**UTP25 (U3 small nucleolar RNA-associated protein 25 homolog), Homo sapiens (entries 1 to 259 of 518)**

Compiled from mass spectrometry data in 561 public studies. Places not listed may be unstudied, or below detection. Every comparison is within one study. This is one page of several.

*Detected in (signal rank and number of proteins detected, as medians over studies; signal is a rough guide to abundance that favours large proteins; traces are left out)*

* fibroblasts (Homo sapiens with Human betaherpesvirus 5) — rank 830 of 6900 (1 study)
* HMy2.C1R cells — rank 1200 of 7700 (1 study)
* MEL202 R625G-DEG cells — rank 1200 of 7900 (1 study)
* CHP-212 cells — rank 630 of 1900 (1 study)
* K029A cells — rank 1300 of 6600 (1 study)
* CD8+ CAR-T cells — rank 1300 of 6400 (1 study)
* giant cell tumor of bone cells — rank 1400 of 7000 (1 study)
* Flp-In T-REx 293 cells — rank 1500 of 8300 (1 study)
* osteosarcoma cells — rank 1400 of 7100 (1 study)
* D283 Med cells — rank 1700 of 9600 (1 study)
* LM2 cells — rank 1500 of 7400 (1 study)
* KYSE-270 cells — rank 1600 of 8300 (1 study)
* skin tumor — rank 1500 of 6500 (1 study)
* LS180 cells — rank 1900 of 11000 (1 study)
* PSN1 cells — rank 1800 of 8900 (1 study)
* iPSC-derived midbrain progenitor cells — rank 1500 of 6700 (1 study)
* TIG-3 cells — rank 1500 of 6700 (1 study)
* patient-derived tumoroids — rank 1600 of 6600 (1 study)
* ovarian clear cell carcinoma cells — rank 1600 of 6100 (1 study)
* HCCLM3 cells — rank 1500 of 5800 (1 study)
* A549 cells (Homo sapiens with Simian adenovirus Y25 with Severe acute respiratory syndrome coronavirus 2) — rank 1600 of 6400 (1 study)
* NCI-H1568 cells — rank 1700 of 7200 (1 study)
* Hep3B2.1-7 cells — rank 1700 of 6600 (1 study)
* trophectoderm-like cells — rank 2000 of 8600 (1 study)
* pancreatic cancer cells — rank 1700 of 6300 (3 studies, 1300 to 1800)
* bone marrow mesenchymal stem cells — rank 1800 of 7100 (1 study)
* cultured cancer cells — rank 2100 of 8300 (1 study)
* OV231 cells — rank 1900 of 7200 (1 study)
* embryonic stem cells — rank 1900 of 7200 (5 studies, 1900 to 4100)
* SNU-C5 cells (Homo sapiens with Escherichia coli) — rank 2200 of 9100 (1 study)
* MDA-MB-231-LM2 cells — rank 1700 of 5600 (1 study)
* 1321N1 cells — rank 2400 of 11000 (1 study)
* neuroblastoma cells — rank 1400 of 3800 (1 study)
* SK-MEL-28 cells — rank 2400 of 11000 (1 study)
* SK-BR-3 cells — rank 1800 of 5700 (2 studies, 1300 to 2200)
* OCI-Ly1 cells — rank 2100 of 7900 (1 study)
* SNU-C5 cells — rank 2100 of 8000 (1 study)
* RKO cells — rank 1800 of 5900 (7 studies, 1100 to 2300)
* SUM159PT cells — rank 1900 of 6000 (4 studies, 1400 to 3300)
* KM12L4a cells — rank 1800 of 5600 (1 study)
* cancer cell lines — rank 2000 of 6900 (2 studies, 1400 to 2700)
* SU.86.86 cells — rank 2200 of 7900 (1 study)
* H460 cells — rank 2000 of 6500 (1 study)
* LNCaP AI cells — rank 2000 of 6700 (1 study)
* MDA-MB-435 cells — rank 1100 of 2000 (1 study)
* MCF10A cells — rank 2200 of 7200 (5 studies, 1100 to 2800)
* SH-SY5Y cells — rank 2200 of 7500 (11 studies, middle half 1900 to 2800)
* LS174T cells — rank 2000 of 6000 (1 study)
* A375 cells — rank 2000 of 6100 (11 studies, middle half 1600 to 2800)
* hTERT RPE-1 cells — rank 2300 of 7800 (2 studies, 1500 to 3100)
* KMS-34 cells — rank 1800 of 4700 (1 study)
* 2-cell embryo — rank 2000 of 6100 (1 study)
* A549 cells (Homo sapiens with Human adenovirus C serotype 5) — rank 2000 of 5600 (1 study)
* OVCAR-3 cells — rank 2500 of 8700 (2 studies, 2200 to 2800)
* 293T cells (Homo sapiens with Severe acute respiratory syndrome coronavirus 2) — rank 2300 of 7600 (1 study)
* 293T cells — rank 2300 of 7600 (1 study)
* cervical squamous cell carcinoma cells — rank 2100 of 6300 (1 study)
* KM12 cells — rank 2000 of 5500 (2 studies, 1400 to 2500)
* SK-N-BE(2) cells (Homo sapiens with Human alphaherpesvirus 3) — rank 2000 of 5600 (1 study)
* SNU-423 cells — rank 2200 of 6600 (1 study)
* SK-N-BE(2) cells — rank 2200 of 6600 (2 studies)
* BT-474 cells — rank 2100 of 6100 (3 studies, 1400 to 3900)
* NCI-H23 cells — rank 2000 of 5400 (2 studies, 1600 to 2500)
* HCT116 cells — rank 2100 of 6000 (25 studies, middle half 1700 to 2400)
* colon cancer cells — rank 2200 of 6100 (1 study)
* A673 cells — rank 2200 of 6300 (1 study)
* fibroblasts (Homo sapiens with Murine respirovirus) — rank 2400 of 7300 (1 study)
* A2780 cells — rank 2400 of 7600 (2 studies, 2300 to 2600)
* cultured breast cell line — rank 2300 of 6900 (1 study)
* Calu-3 cells (Homo sapiens with Severe acute respiratory syndrome coronavirus 2) — rank 2400 of 7400 (3 studies, 1900 to 3800)
* kidney tubular epithelial cells — rank 2700 of 9200 (1 study)
* stem cell-derived cerebral organoids — rank 2100 of 5600 (1 study)
* fibroblasts — rank 2400 of 7300 (3 studies, 1400 to 3700)
* T24 cells — rank 2500 of 7700 (2 studies, 1400 to 3700)
* MelJuSo cells — rank 2400 of 6700 (1 study)
* tumor pericytes — rank 2200 of 5600 (1 study)
* T-ALL cells — rank 2500 of 7500 (1 study)
* T-REx-293 cells — rank 2500 of 7100 (2 studies, 2400 to 2500)
* K562 cells — rank 2300 of 6200 (18 studies, middle half 1800 to 3100)
* HFFF2 cells (Homo sapiens with Human betaherpesvirus 5) — rank 2400 of 6800 (1 study)
* SW1463 cells — rank 2700 of 8600 (1 study)
* MDA-MB-468 cells — rank 2400 of 6700 (3 studies, 2000 to 4400)
* OCI-AML2 cells — rank 2100 of 5200 (2 studies, 1600 to 2700)
* DAOY cells — rank 2300 of 5900 (2 studies, 1900 to 2700)
* lymphoma cell lines — rank 2900 of 9100 (1 study)
* N/TERT-1 keratinocytes — rank 2500 of 6900 (1 study)
* prostate tumor orthograft (Homo sapiens with Mus musculus) — rank 1600 of 3000 (1 study)
* VM-Cub-1 cells — rank 1500 of 2400 (1 study)
* OV81.2 cells — rank 2600 of 7200 (1 study)
* glioblastoma cells — rank 2600 of 7200 (1 study)
* A549 cells (Homo sapiens with Influenza A virus) — rank 2600 of 7100 (4 studies, 1800 to 4000)
* RC-K8 cells — rank 2800 of 7800 (1 study)
* gastric cancer cell lines — rank 2700 of 7500 (1 study)
* U2OS cells — rank 2400 of 5900 (16 studies, middle half 2000 to 2800)
* BJ-5ta cells — rank 2500 of 6400 (1 study)
* SCaBER cells — rank 2300 of 5400 (1 study)
* HEK293 cells — rank 2600 of 6800 (37 studies, middle half 2100 to 3100)
* BE(2)-C cells — rank 2300 of 5400 (2 studies, 2000 to 2700)
* WM239A cells — rank 2700 of 7200 (1 study)
* osteoblasts — rank 2700 of 7100 (1 study)
* GP2d cells — rank 2500 of 6200 (1 study)
* A431 cells — rank 2900 of 7900 (3 studies, 1500 to 3300)
* HEK293T cells — rank 2500 of 6000 (32 studies, middle half 2100 to 2800)
* HFFF-TERT fibroblasts (Homo sapiens with Human betaherpesvirus 5) — rank 2700 of 7000 (2 studies)
* AML cells — rank 2500 of 6200 (2 studies, 1600 to 3500)
* MUTZ-3 cells — rank 2100 of 4200 (1 study)
* LNCaP cells — rank 2600 of 6300 (5 studies, 1300 to 3700)
* SKM-1 cells — rank 2600 of 6000 (1 study)
* imBMEP-A cells — rank 2000 of 3500 (1 study)
* CHME3 cells — rank 2000 of 3800 (1 study)
* Caco-2 cells — rank 2800 of 7100 (2 studies)
* Huh7 cells (Homo sapiens with SARS coronavirus) — rank 2700 of 6500 (1 study)
* MDA-MB-231 cells — rank 2500 of 5700 (17 studies, middle half 2200 to 3200)
* MIA PaCa-2 cells — rank 2600 of 6100 (8 studies, middle half 2400 to 2800)
* PC-3 cells — rank 2800 of 6900 (7 studies, 1200 to 4600)
* RD cells — rank 3000 of 7700 (2 studies, 2700 to 3300)
* Huh7 cells (Homo sapiens with Severe acute respiratory syndrome coronavirus 2) — rank 2600 of 5900 (2 studies, 2500 to 2800)
* HepG2 cells — rank 3000 of 7400 (14 studies, middle half 2400 to 3700)
* induced pluripotent stem cells — rank 3000 of 7800 (11 studies, middle half 2600 to 3400)
* MEG-01 cells — rank 2900 of 7300 (2 studies, 2800 to 3100)
* Kasumi-1 cells — rank 2500 of 5200 (2 studies, 2200 to 2800)
* BT-20 cells — rank 3100 of 8100 (1 study)
* TT cells — rank 3100 of 8100 (1 study)
* ARPE-19 cells — rank 3100 of 8300 (1 study)
* SW620 cells — rank 2800 of 6800 (3 studies, 2600 to 3000)
* HFFF-TERT fibroblasts (Homo sapiens with human cytomegalovirus) — rank 2600 of 5800 (1 study)
* U-87 MG cells — rank 3100 of 7900 (2 studies, 2900 to 3200)
* HaCaT cells — rank 3200 of 8400 (3 studies, 3000 to 4000)
* OECM-1 cells — rank 2900 of 6700 (1 study)
* HFFF2 cells — rank 2900 of 6700 (1 study)
* H4 neuroglioma cells — rank 2100 of 3500 (1 study)
* A549-ACE2 cells (Homo sapiens with Severe acute respiratory syndrome coronavirus 2) — rank 2600 of 5700 (3 studies, 1300 to 3800)
* HAP1 cells — rank 3000 of 7100 (10 studies, middle half 2200 to 3900)
* Calu-3 cells — rank 3000 of 7400 (2 studies, 2300 to 3700)
* OMM2.3 cells — rank 2000 of 3300 (1 study)
* LPS141 cells — rank 2900 of 6600 (1 study)
* Huh7 cells — rank 3000 of 7400 (9 studies, middle half 2800 to 4200)
* colorectal cancer organoids — rank 2800 of 6300 (2 studies, 2700 to 2900)
* MCF-7 cells — rank 3100 of 7600 (12 studies, middle half 2500 to 3800)
* SW1990 cells — rank 3000 of 7000 (1 study)
* JeKo-1 cells — rank 2600 of 5500 (1 study)
* MFM223 and MDA-MB-231 cells — rank 3000 of 6900 (1 study)
* pancreatic stroma — rank 2600 of 5300 (1 study)
* SIG-M5 cells — rank 2700 of 5800 (1 study)
* A375R cells — rank 2700 of 5600 (1 study)
* urothelial tumoroids — rank 2200 of 3800 (1 study)
* UM-UC-3 cells — rank 2300 of 4100 (2 studies, 2200 to 2500)
* JJN-3 cells — rank 3300 of 8400 (1 study)
* OCI-AML3 cells — rank 2600 of 5200 (2 studies, 2000 to 3200)
* LS1034 cells — rank 3200 of 7900 (1 study)
* Hs 578T cells — rank 2700 of 5600 (2 studies, 2200 to 3200)
* HL-60 cells — rank 2700 of 5700 (3 studies, 1200 to 3200)
* A549-ACE2 cells — rank 2700 of 5700 (3 studies, 1400 to 3700)
* Flp-In 293 cells — rank 3200 of 7700 (1 study)
* MM.1S cells — rank 2900 of 6400 (6 studies, 1900 to 3500)
* T47D cells — rank 2900 of 6200 (2 studies, 1900 to 3800)
* KM12C cells — rank 3000 of 6800 (1 study)
* 22Rv1 cells — rank 2800 of 6000 (5 studies, 1500 to 3400)
* EBC-1 cells — rank 3100 of 7100 (1 study)
* SK-MEL-2 cells — rank 3000 of 6600 (1 study)
* Merkel cell carcinoma xenograft tumor (Homo sapiens with Mus musculus) — rank 3800 of 11000 (1 study)
* SeAx cells — rank 2200 of 3500 (1 study)
* ME-1 cells — rank 2800 of 5800 (1 study)
* HD-MB03 cells — rank 2500 of 4300 (2 studies, 2400 to 2500)
* HT-1080 cells — rank 2600 of 5000 (5 studies, 1900 to 3300)
* MOLM-13 cells — rank 3300 of 7600 (2 studies, 3200 to 3300)
* Ewing sarcoma xenograft tumors (Homo sapiens with Mus musculus) — rank 2800 of 5600 (1 study)
* HT-29 cells — rank 3400 of 8300 (4 studies, 2100 to 3700)
* Caco-2 cells (Homo sapiens with Severe acute respiratory syndrome coronavirus 2) — rank 2900 of 5900 (2 studies, 2800 to 3000)
* NB1 cells — rank 3400 of 8300 (2 studies, 3300 to 3600)
* UPMD2 cells — rank 2100 of 3200 (1 study)
* SK-N-SH cells (Homo sapiens with Severe acute respiratory syndrome coronavirus 2) — rank 2600 of 4600 (1 study)
* germinal vesicle oocytes — rank 2900 of 6000 (1 study)
* HPAC cells — rank 3000 of 6100 (1 study)
* A549 cells — rank 3200 of 7100 (18 studies, middle half 2700 to 3800)
* TEX cells — rank 3100 of 6800 (1 study)
* A-498 cells — rank 3300 of 7400 (1 study)
* T cells — rank 2500 of 4400 (3 studies, 2500 to 3700)
* PANC-1 cells — rank 3200 of 7200 (4 studies, 1800 to 4000)
* VCaP cells — rank 3000 of 6300 (2 studies, 2300 to 3800)
* NCI-H929 cells — rank 3500 of 8500 (1 study)
* SD-1 cells — rank 2900 of 5700 (1 study)
* OCI-AML5 cells — rank 3000 of 5900 (1 study)
* AGS cells — rank 3100 of 6500 (2 studies, 2800 to 3500)
* KM12SM cells — rank 3200 of 6700 (1 study)
* KCNR cells — rank 3600 of 8700 (1 study)
* HEL92.1.7 cells — rank 3000 of 5800 (1 study)
* DU145 cells — rank 3100 of 6200 (2 studies, 2300 to 3800)
* OE33 cells — rank 2900 of 5500 (1 study)
* MRC-5 cells (Homo sapiens with Simian adenovirus Y25 with Severe acute respiratory syndrome coronavirus 2) — rank 3000 of 5900 (1 study)
* RH36 cells — rank 2600 of 4300 (1 study)
* EA.hy926 cells — rank 3500 of 7900 (2 studies, 2600 to 4400)
* embryoid bodies — rank 3400 of 7200 (1 study)
* prostate cancer cells — rank 3600 of 8400 (2 studies)
* EGI-1 cells — rank 3000 of 5800 (1 study)
* HUVEC-CS cells — rank 3100 of 5900 (1 study)
* Panc 10.05 cells — rank 2900 of 5500 (1 study)
* DLD-1 cells — rank 3200 of 6600 (5 studies, 1700 to 3600)
* Ramos cells — rank 3200 of 6600 (1 study)
* Jurkat cells — rank 3400 of 7100 (10 studies, middle half 3000 to 3900)
* HMC3 cells — rank 3600 of 8100 (2 studies, 3200 to 4000)
* PLB-985 cells — rank 3100 of 5900 (1 study)
* 451Lu cells — rank 2500 of 4000 (1 study)
* breast tumor — rank 2700 of 4600 (1 study)
* EOL-1 cells — rank 3100 of 5900 (1 study)
* HEK293 Flp-In cells — rank 3700 of 8400 (1 study)
* CD4+ T cells — rank 3500 of 7700 (2 studies, 2000 to 5100)
* choroid plexus organoids — rank 3200 of 6300 (1 study)
* pluripotent stem cells — rank 3000 of 5600 (1 study)
* PEO1 cells — rank 3200 of 6300 (1 study)
* SW480 cells — rank 3400 of 6900 (7 studies, 2400 to 4500)
* MV4-11 cells — rank 3300 of 6700 (5 studies, 2500 to 3800)
* KG-1 cells — rank 3200 of 6000 (1 study)
* NLF cells — rank 2400 of 3600 (1 study)
* NBL-S cells — rank 2600 of 3900 (1 study)
* ES-2 cells — rank 2900 of 4800 (1 study)
* Ewing sarcoma cells — rank 3500 of 7300 (1 study)
* H441 cells — rank 3600 of 7700 (2 studies, 3500 to 3800)
* PL-21 cells — rank 3100 of 5700 (1 study)
* MRC-5 cells — rank 3200 of 5900 (1 study)
* MM6 cells — rank 3200 of 5900 (1 study)
* AsPC-1 cells — rank 3400 of 6700 (1 study)
* RCC4 cells — rank 3300 of 6300 (1 study)
* U-937 cells — rank 3200 of 5800 (3 studies, 2300 to 3600)
* soleus muscle — rank 3200 of 5800 (1 study)
* RS4;11 cells — rank 3200 of 5800 (1 study)
* HaCaT cells (Homo sapiens with Human alphaherpesvirus 1) — rank 3200 of 5800 (1 study)
* low-grade serous ovarian carcinoma cell lines — rank 3100 of 5500 (1 study)
* COR-L24 cells — rank 3900 of 8500 (1 study)
* SET-2 cells — rank 3300 of 5900 (1 study)
* valve interstitial cells — rank 3700 of 7600 (1 study)
* RPMI-8226 cells — rank 3400 of 6200 (2 studies, 3200 to 3600)
* naive T cells — rank 3200 of 5400 (1 study)
* NCI-H2030 cells — rank 3400 of 6200 (1 study)
* SK-MEL-147 cells — rank 3900 of 8000 (1 study)
* OVCAR-8 cells — rank 3500 of 6600 (1 study)
* iPSC-derived cardiomyocytes — rank 4000 of 8600 (2 studies, 3600 to 4500)
* Huh7 cells (Homo sapiens with MERS coronavirus) — rank 3600 of 6900 (1 study)
* MD55A3 cells — rank 3800 of 7700 (1 study)
* fibroblasts (Homo sapiens with human cytomegalovirus) — rank 3600 of 6600 (1 study)
* LP-1 cells — rank 4000 of 8100 (1 study)
* HEL cells — rank 3300 of 5500 (1 study)
* UT-7 cells — rank 3400 of 5900 (1 study)
* neural progenitor cells — rank 3900 of 7500 (2 studies, 3300 to 4400)
* GAMG cells — rank 3700 of 7000 (2 studies, 3500 to 4000)
* ERα-CALUX cells — rank 3100 of 4700 (1 study)
* BLM cells — rank 3900 of 7700 (1 study)
* N/TERT keratinocytes — rank 3100 of 4700 (1 study)
* SK-N-BE(2)-C cells — rank 3100 of 4700 (1 study)
* melanoma cells — rank 3900 of 7400 (1 study)
* Mast97 cells — rank 4200 of 8700 (1 study)
* esophagus — rank 3500 of 5900 (2 studies, 3200 to 3800)
* BT-549 cells — rank 3800 of 7000 (3 studies, 3300 to 4200)
* Burkitt lymphoma tumor — rank 3200 of 4900 (1 study)
* KG-1a cells — rank 3500 of 6000 (1 study)
* foreskin fibroblasts — rank 3900 of 7200 (1 study)
* KBM-7 cells — rank 4000 of 7500 (1 study)
* 1BR3-hTERT cells — rank 4000 of 7400 (1 study)
* HEK293T cells (Homo sapiens with Severe acute respiratory syndrome coronavirus 2) — rank 3300 of 5200 (1 study)